ABC1K1, Protein ACTIVITY OF BC1 COMPLEX KINASE 1, chloroplastic, Arabidopsis thaliana

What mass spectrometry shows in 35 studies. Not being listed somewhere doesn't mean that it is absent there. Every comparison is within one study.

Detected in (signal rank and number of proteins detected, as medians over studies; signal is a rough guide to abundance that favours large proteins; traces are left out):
• seedling (Arabidopsis thaliana with Actinacidiphila bryophytorum) — rank 1200 of 2400 (1 study)
• leaf — rank 1400 of 3100 (5 studies, 830 to 1700)
• seedling (Arabidopsis thaliana with Actinacidiphila cocklensis) — rank 1200 of 2400 (1 study)
• leaf epidermis — rank 1700 of 3700 (1 study)
• seedling — rank 2000 of 4500 (10 studies, middle half 1200 to 2600)
• rosette — rank 2200 of 4600 (2 studies, 1900 to 2400)
• whole plant — rank 2300 of 4600 (3 studies, 980 to 4300)
• shoot — rank 2400 of 4400 (5 studies, 1300 to 2900)
• seed — rank 4300 of 7800 (1 study)

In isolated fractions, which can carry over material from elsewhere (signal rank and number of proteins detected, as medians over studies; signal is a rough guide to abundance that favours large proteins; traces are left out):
• leaf, chloroplasts — rank 110 of 1400 (1 study)
• leaf, thylakoid BN-PAGE band 2 — rank 78 of 440 (1 study)
• leaf, thylakoid BN-PAGE band 1 — rank 89 of 460 (1 study)
• leaf, thylakoid BN-PAGE band 3 — rank 100 of 380 (1 study)
• shoot, thylakoids — rank 360 of 2600 (1 study)
• leaf, thylakoid membranes — rank 260 of 1100 (1 study)
• chloroplasts — rank 580 of 3700 (1 study)

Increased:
• 48 h white light vs 0 h (etiolated) — whole seedlings of Arabidopsis thaliana Col-0 grown 3 days in the dark — 7x (n=3)
• 72 h white light vs 0 h (etiolated) — whole seedlings of Arabidopsis thaliana Col-0 grown 3 days in the dark — 4.5x (n=3)
• 96 h white light vs 0 h (etiolated) — whole seedlings of Arabidopsis thaliana Col-0 grown 3 days in the dark — 5.1x (n=3)

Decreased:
• 10 mM KNO3 vs 1 mM KNO3, in anac mutant — roots of 11-day-old Arabidopsis thaliana seedlings — 2.7x (n=3)
• bpg2 mutant with heterozygous uS10c deletion vs wild type — 3-day-old Arabidopsis thaliana seedlings — 1.9x (n=3)
• var1-1 mutant vs wild type, under cold stress at 12 °C — whole Arabidopsis thaliana plants — 2.1x (n=3)

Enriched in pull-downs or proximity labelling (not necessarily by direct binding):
• SWP73B-YFP pull-down vs YFP-only control — anti-GFP pull-downs from three-week-old Arabidopsis thaliana plants — 2.4x (n=6)
• RGA-TurboID pull-down vs GFP-TurboID control — streptavidin pull-downs from Arabidopsis thaliana seedlings expressing RGA-TurboID vs streptavidin pull-downs from Arabidopsis thaliana seedlings expressing GFP-TurboID — 2.2x (n=3)